Title: TG 15:0_22:6_22:6

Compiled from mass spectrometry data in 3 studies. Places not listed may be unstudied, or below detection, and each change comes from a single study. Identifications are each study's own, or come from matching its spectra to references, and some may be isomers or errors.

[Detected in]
liver (Mus musculus): 2 studies
skeletal muscle (Danio rerio): 1 study

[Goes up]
maternal LPS (12 h) vs vehicle [liver of female fetuses of C57BL/6JRj mice at gestation day 17]: 1.8-fold (n=8)
LPS (5 h) vs vehicle [liver of pregnant mice at gestational day 17]: 2.5-fold (n=7)